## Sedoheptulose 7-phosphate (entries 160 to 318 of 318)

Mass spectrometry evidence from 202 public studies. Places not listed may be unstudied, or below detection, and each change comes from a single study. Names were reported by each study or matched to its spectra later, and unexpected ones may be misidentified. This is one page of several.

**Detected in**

cultured cells (Mycobacterium tuberculosis): 1 study
infected red blood cells (Plasmodium falciparum with Homo sapiens): 1 study
cultured cells (Porphyromonas gingivalis): 1 study
fruit (Prunus armeniaca): 1 study
retina (Rattus norvegicus): 1 study
hippocampus (Rattus norvegicus): 1 study
gastrocnemius muscle (Rattus norvegicus): 1 study
heart (Rattus norvegicus): 1 study
kidney (Rattus norvegicus): 1 study
lung (Rattus norvegicus): 1 study
brown adipose tissue (Rattus norvegicus): 1 study
white adipose tissue (Rattus norvegicus): 1 study
right atrium (Rattus norvegicus): 1 study
adult female worms (Schistosoma mansoni): 1 study
edible part (Solanum lycopersicum): 1 study
edible part (Solanum tuberosum): 1 study
cultured cells (Trypanosoma brucei brucei): 1 study
tadpole (Xenopus tropicalis): 1 study
whole tadpole (Xenopus tropicalis): 1 study
edible part (Zea mays): 1 study
cecal contents (microbial community with Mus musculus): 1 study
feces (microbial community with Mus musculus): 1 study

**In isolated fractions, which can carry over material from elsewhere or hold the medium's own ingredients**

egg, polar extract (Apis mellifera): 1 study
CAR-T cells, culture medium (Homo sapiens): 1 study
erythrocyte culture medium, culture medium (Homo sapiens): 1 study
erythrocyte culture medium, culture medium (Homo sapiens with Babesia divergens): 1 study
heart interstitial fluid, interstitial fluid (Mus musculus): 1 study
kidney interstitial fluid, interstitial fluid (Mus musculus): 1 study
liver interstitial fluid, interstitial fluid (Mus musculus): 1 study
lung interstitial fluid, interstitial fluid (Mus musculus): 1 study
mesenchymal stem cells, cytosol (Mus musculus): 1 study
mesenchymal stem cells, mitochondria (Mus musculus): 1 study

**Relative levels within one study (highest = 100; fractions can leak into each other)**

Mus musculus: liver 100, kidney 34, lung 25, heart 5
Mus musculus: liver interstitial fluid interstitial fluid 100, kidney interstitial fluid interstitial fluid 48, lung interstitial fluid interstitial fluid 18, heart interstitial fluid interstitial fluid 13

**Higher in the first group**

day 7 of differentiation vs day 0, control siRNA [mouse 3T3-L1 cells]: 8× (n=3)
dimethyl-α-KG vs none, Idh3b siRNA, day 7 of differentiation [mouse 3T3-L1 cells]: 7× (n=3)
ascorbate vs no ascorbate (24 h) [unpaired adult female Schistosoma mansoni worms cultured in vitro]: 2× (n=5)
night (ZT17) vs day (ZT5) in db/m mice [EDTA blood plasma of 10-month-old male db/m mice]: 5× (n=3)
CT26 tumor-bearing vs non-tumor-bearing [blood plasma of BALB/c mice]: 1.8× (n=6)
BST204 100 mg/kg plus 5-FU vs 5-FU alone, in tumor-bearing mice [blood plasma of BALB/c mice]: 1.7× (n=6)
BST204 200 mg/kg plus 5-FU vs 5-FU alone, in tumor-bearing mice [blood plasma of BALB/c mice]: 1.7× (n=6)
LPS (3 h) vs untreated, wild type [mouse bone marrow-derived macrophages]: 2.1× (n=4)
LPS (6 h) vs untreated, wild type [mouse bone marrow-derived macrophages]: 2.2× (n=4)
LPS (12 h) vs untreated, wild type [mouse bone marrow-derived macrophages]: 3.8× (n=4)
LPS (18 h) vs untreated, wild type [mouse bone marrow-derived macrophages]: 4.2× (n=4); this study has 4 more such comparisons
IL-4 (20 ng/ml, 16 h) vs untreated, in wild-type [bone marrow-derived macrophages from C57BL/6J mice]: 2.3× (n=4)
PTEN and TP53 knockout vs wild type, both 4 months old [human iPSC-derived brain organoids]: 4.1× (n=5)
PTEN, TP53, CDKN2A and CDKN2B knockout vs wild type, both 4 months old [human iPSC-derived brain organoids]: 5.1× (n=5)
PTEN, TP53 and NF1 knockout vs wild type, all 4 months old [human iPSC-derived brain organoids]: 3.5× (n=5)
fiber-rich vs fiber-free diet, both colonized with 14SM [cecal contents of BALB/c mice colonized with a 14-member synthetic human gut microbiota]: quantified only in 14SM fiber-rich (n=4)
1% CO2 vs ambient CO2 [Synechococcus elongatus PCC 11802 cells grown in shake flasks]: 2.8× (n=3)
gem1 knockout vs wild-type, both DMSO [Saccharomyces cerevisiae cells grown in YPAD medium]: 1.7× (n=4)
GSH1 deletion vs wild type [Saccharomyces cerevisiae cells grown in synthetic complete medium]: 1.5× (n=5)
ccpA mutant vs wild type, 3 h [Staphylococcus aureus UAMS-1 cells grown in TSB with 14 mM glucose]: 2.6× (n=3)
0.15 mM MnCl2 vs untreated [Bacillus subtilis yqgC sodA double mutant cells grown in LB]: 2.3× (n=3)
yqgC sodA mutant vs wild type, both with 0.15 mM MnCl2 [Bacillus subtilis yqgC sodA double mutant cells grown in LB vs Bacillus subtilis CU1065 cells grown in LB]: 1.9× (n=3)
0.15 mM MnCl2 for 60 min vs untreated, mneP mneS deletion [Bacillus subtilis CU1065 cells grown in LB]: 1.9× (n=3)
0.15 mM MnCl2 for 60 min vs untreated, yqgC sodA deletion [Bacillus subtilis CU1065 cells grown in LB]: 3.3× (n=3)
20 mM trehalose vs untreated [drug-sensitive Mycobacterium tuberculosis grown on agar-supported filters]: 1.7× (n=45)
20 mM trehalose vs untreated [extensively drug-resistant Mycobacterium tuberculosis grown on agar-supported filters]: 1.8× (n=45)
Babesia divergens infection vs uninfected [culture supernatant of human A+ erythrocyte cultures]: 7.2× (n=5)
SHIN1 plus inosine vs SHIN1 alone (48 h) [lineage-depleted erythroid progenitor cells from E14.5 mouse fetal liver, expanded in culture]: 2.2× (n=3)
day 7 vs day 3 post-infection [galea homogenate supernatant from C57BL/6J mice with S. aureus craniotomy infection]: 2.8× (n=5)
day 14 vs day 3 post-infection [galea homogenate supernatant from C57BL/6J mice with S. aureus craniotomy infection]: 2× (n=5)
high-sugar diet vs normal diet, both sated [heads of adult Drosophila melanogaster fed a high-sugar diet vs heads of adult Drosophila melanogaster fed a normal diet]: 2.6× (n=4)
refeeding on glucose (sated) vs fasted, high-sugar diet [heads of adult Drosophila melanogaster fed a high-sugar diet]: 2.6× (n=4)
CHCHD10 S55L mutant vs wild type at 225 days [heart tissue of mice]: 1.6× (n=5)
LPS (3 mg/kg, 18 h) vs sham control [hearts of young adult (10-week-old) male C57BL/6J mice]: 1.7× (n=6)
UQCRC1 knockout vs wild type [human HEK293T cells]: 2.6× (n=6)
Dars2 knockout vs control, both Dars2 fl/fl mice given tamoxifen [intestinal epithelial cells from the proximal small intestine of adult Dars2 fl/fl mice]: 5× (n=8)
100 nM vs 2000 nM folic acid for 6 days, both with vehicle [human K562 cells]: 2.8× (n=4)
pregnancy day 11-13 vs nulliparous [liver of female rats]: 1.7× (n=4)
lactation day 10 vs nulliparous [liver of female rats]: 1.6× (n=5)
24-month-old vs 3-month-old [liver of female C57BL/6NCrl mice]: 2.2× (n=7)
high-fat diet vs normal chow diet [liver of adult male and female C57BL/6J mice]: 1.9× (n=39)
inosine vs vehicle, both in 2,000 nM folic acid [mouse erythroleukemia (MEL) cells]: 2.5× (n=3)
inosine vs vehicle, both in 100 nM folic acid [mouse erythroleukemia (MEL) cells]: 3.4× (n=3)
BCS vs vehicle [human MOLT16 leukemia cells]: 3× (n=3)
BCS vs vehicle [human NALM6 leukemia cells]: 8.3× (n=3)
BCS vs vehicle [human NALM6 leukemia cells]: 6.9× (n=3)
BCS copper chelation (6-8 days) vs vehicle [human NALM6 B-cell acute lymphoblastic leukemia cells]: 14× (n=3)
Pgc1-alpha overexpression vs Tug1 knockdown alone [differentiated mouse podocyte cell line cells]: 2.6× (n=3)
BCS vs vehicle [human REH leukemia cells]: 3.8× (n=3)
monocrotaline with vehicle vs control [right ventricular free wall of adult male rats]: 1.7× (n=10)
BCS vs vehicle [human SEM leukemia cells]: 5.4× (n=3)
SLC31A1 knockout vs control intergenic sgRNA, both expressing RFP [human SEM leukemia cells expressing RFP]: 2.7× (n=3)
50 uM BCS for 14 days vs vehicle, in RFP-expressing cells [human SEM leukemia cells expressing RFP]: 4.2× (n=3)
50 uM BCS for 14 days vs vehicle, in AOX-overexpressing cells [human SEM leukemia cells overexpressing AOX]: 2.9× (n=3)
BCS vs vehicle [human SEM leukemia cells]: 3.8× (n=3)
BCS vs vehicle [human SEM leukemia cells]: 3.2× (n=3)
BCS copper chelation (6-8 days) vs vehicle [human SEM B-cell acute lymphoblastic leukemia cells]: 5.9× (n=3)
ADDA 5 complex IV inhibitor (24 h) vs vehicle [human SEM B-cell acute lymphoblastic leukemia cells]: 1.7× (n=3)
rosiglitazone vs untreated differentiation [human SGBS cells differentiated in culture into adipocytes]: 11× (n=4)
nitrogen deficiency vs nitrogen sufficient, both well watered [shoots of Arabidopsis thaliana accession Col-0]: 2.1× (n=6)
nitrogen deficiency vs nitrogen sufficient, both well watered [shoots of Arabidopsis thaliana accession Bur-0]: 3.3× (n=7)
nitrogen deficiency vs nitrogen sufficient, both well watered [shoots of Arabidopsis thaliana accession Cvi-0]: 1.8× (n=7)
BST204 200 mg/kg plus 5-FU vs 5-FU alone, in tumor-bearing mice [skeletal muscle of BALB/c mice]: 1.8× (n=6)
ZT22 vs ZT10 in wild type [quadriceps muscle of 8-month-old male mice]: 3.2× (n=3)
radiation plus nanoparticle therapy vs radiation alone [Gr1-positive tumor-associated myeloid cells isolated by magnetic beads from brain tumors of glioma-bearing mice]: 1.6× (n=3)
AP20187 4 h vs vehicle, wild-type ATF4 [human U2OS osteosarcoma cells with AP20187-dimerizable PERK]: 1.5× (n=3)
AP20187 24 h vs vehicle, wild-type ATF4 [human U2OS osteosarcoma cells with AP20187-dimerizable PERK]: 2.2× (n=3)
AP20187 24 h vs vehicle, ATF4 knockout [human U2OS osteosarcoma cells with AP20187-dimerizable PERK]: 1.7× (n=3)

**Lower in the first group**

Idh3b siRNA vs control siRNA, day 7 of differentiation [mouse 3T3-L1 cells]: 3.6× (n=3)
786-O ccRCC cells vs HK2 renal epithelial cells [human 786-O clear cell renal carcinoma cells cultured in Plasmax with 2.5% FBS vs human HK2 renal proximal tubule epithelial cells cultured in Plasmax with 2.5% FBS]: 1.8× (n=12)
5-FU vs untreated, in tumor-bearing mice [blood plasma of BALB/c mice]: 3.1× (n=6)
galactose vs glucose as sole sugar source [Mycobacterium tuberculosis-infected bone marrow-derived macrophages from C57BL/6 mice, differentiated in culture with M-CSF]: 2× (n=3)
G6pd knockout vs G6pd control [activated splenic naive CD8+ T cells from male C57BL/6J mice, cultured with anti-CD3, anti-CD28 and IL-2 for 24 h]: 13× (n=3)
Pgd knockout vs Pgd flox/flox control [activated splenic CD8+ T cells from mice, cultured 24 h with anti-CD3, anti-CD28 and IL-2]: 3.2× (n=3)
36 °C vs 22 °C ambient temperature for 7 days [cecal contents of mice]: 1.7× (n=10)
MMV000073 vs DMSO [trophozoite-stage Plasmodium falciparum 3D7 parasites in cultured human red blood cells]: 2.7× (n=4)
MMV397264 vs DMSO [trophozoite-stage Plasmodium falciparum 3D7 parasites in cultured human red blood cells]: 3.9× (n=4)
OSM-S-313 vs DMSO [trophozoite-stage Plasmodium falciparum 3D7 parasites in cultured human red blood cells]: 3.7× (n=4)
OgdA/SsaD succinate-producing strain vs wild type [Synechococcus elongatus PCC 11801 cells grown at 1% CO2]: 1.6× (n=3)
rapamycin vs DMSO, gem1 knockout [Saccharomyces cerevisiae cells grown in YPAD medium]: 2.1× (n=4)
0.15 mM MnCl2 vs untreated [Bacillus subtilis yqgC mutant cells grown in LB]: 2.9× (n=3)
0.15 mM MnCl2 for 60 min vs untreated, yqgC deletion [Bacillus subtilis CU1065 cells grown in LB]: 5.7× (n=3)
BAY 2402234 vs DMSO, in empty-vector cells [human HOG oligodendroglioma cells expressing empty vector]: 2.1× (n=8)
BAY 2402234 vs DMSO, in IDH1 R132H cells [human HOG oligodendroglioma cells expressing IDH1 R132H]: 1.7× (n=8)
infigratinib plus afatinib (24 h) vs DMSO [patient-derived ICC21 intrahepatic cholangiocarcinoma cells]: 2.6× (n=3)
6Pgd knockdown vs empty vector control [J774A.1 mouse macrophage cells]: 3.9× (n=5)
SHIN1 (1.25 uM, 48 h) vs vehicle, both in 2000 nM folic acid [human K562 cells]: 1.8× (n=3)
TRACK transgenic vs wild type, both on regular chow [kidney cortex of adult male C57BL/6 mice]: 3.5× (n=4)
involution day 10 vs lactation day 10 [liver of female rats]: 1.6× (n=4)
high-fat diet with 1.5% BHA vs high-fat diet alone [liver of adult male and female C57BL/6J mice]: 1.7× (n=14)
AICAR (500 nM) vs vehicle, both in 2000 nM folic acid [mouse erythroleukemia (MEL) cells]: 2.8× (n=3)
SHIN1 (1.25 uM) vs vehicle, both in 2000 nM folic acid [mouse erythroleukemia (MEL) cells]: 9.3× (n=3)
100 nM folic acid for 2 days vs 2,000 nM folic acid [mouse erythroleukemia (MEL) cells in culture]: 2.5× (n=4)
100 nM folic acid for 4 days vs 2,000 nM folic acid [mouse erythroleukemia (MEL) cells in culture]: 3.1× (n=4)
100 nM folic acid for 6 days vs 2,000 nM folic acid [mouse erythroleukemia (MEL) cells in culture]: 4.1× (n=3)
100 nM folic acid for 8 days vs 2,000 nM folic acid [mouse erythroleukemia (MEL) cells in culture]: 5× (n=3)
100 nM vs 2000 nM folic acid, both with vehicle [mouse erythroleukemia (MEL) cells]: 8.7× (n=4)
GF109203X vs vehicle, both at 2000 nM folic acid [mouse erythroleukemia (MEL) cells]: 7.1× (n=4)
metastatic fibrolamellar carcinoma vs adjacent non-malignant liver [tumor tissue from people with fibrolamellar carcinoma vs liver tissue from people]: 5.2× (n=6)
BCS plus copper chloride vs BCS alone [human MOLT16 leukemia cells]: 3.9× (n=3)
Leishmania donovani infection (36 h) vs uninfected [human monocyte-derived macrophages differentiated with M-CSF]: 5.5× (n=5)
Nf1/Cdkn2a double knockout vs Nf1/p53 double knockout [primary MPNST-derived cell lines from CRISPR-induced sciatic nerve tumors of 129 Sv/Jae mice]: 2.7× (n=3)
BCS plus copper chloride vs BCS alone [human NALM6 leukemia cells]: 7.7× (n=3)
Tug1 knockdown vs pLKO control [differentiated mouse podocyte cell line cells]: 1.6× (n=3)
primary fibrolamellar carcinoma vs adjacent non-malignant liver [tumor tissue from people with fibrolamellar carcinoma vs liver tissue from people]: 8.2× (n=6)
once-weekly prednisone vs vehicle [quadriceps muscle of 6-month-old male DBA/2J-mdx mice]: 2.6× (n=3)
compound C6 deubiquitinase inhibitor vs DMSO vehicle [mouse RAW macrophage cells]: 2.3× (n=5)
Babesia divergens infection vs uninfected [human A+ erythrocyte cultures (pellets)]: 4.6× (n=4)
BCS plus copper chloride vs BCS alone [human REH leukemia cells]: 2.5× (n=3)
SC144 vs vehicle, both in monocrotaline rats [right ventricular free wall of adult male rats]: 1.5× (n=10)
BCS with CuCl2 rescue vs BCS alone [human SEM leukemia cells]: 4.3× (n=3)
pyruvate and uridine supplementation vs none, both with 50 uM BCS [human SEM leukemia cells]: 6× (n=3)
pyruvate and uridine vs vehicle [human SEM leukemia cells]: 6.7× (n=3)
100 µM TTM (6 h) vs DMSO (2 h) [human SEM leukemia cells]: 1.6× (n=3)
5-FU vs untreated, in tumor-bearing mice [skeletal muscle of BALB/c mice]: 1.9× (n=6)
pasture-finished vs grain-finished [cooked pectoralis profundus muscle of Black Angus cattle]: 1.6× (n=17)
ASCL1-high neuroendocrine floaters vs ASCL1-low non-neuroendocrine stickers [small cell lung cancer cells derived from Rb1/Trp53 floxed (RP) mouse tumours]: 2× (n=10)

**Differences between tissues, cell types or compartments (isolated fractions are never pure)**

kidney vs liver [Mus musculus]: 2.2× lower (n=3)
kidney vs heart [Mus musculus]: 3.9× higher (n=8)
kidney vs heart interstitial fluid [Mus musculus interstitial fluid]: 2.5× higher (n=8)
liver vs kidney [Mus musculus]: 2.2× higher (n=3)
liver vs heart [Mus musculus]: 15× higher (n=8)
liver vs heart interstitial fluid [Mus musculus interstitial fluid]: 4.8× higher (n=8)
lung vs heart [Mus musculus]: 4× higher (n=7)
lung vs heart interstitial fluid [Mus musculus interstitial fluid]: 1.8× higher (n=8)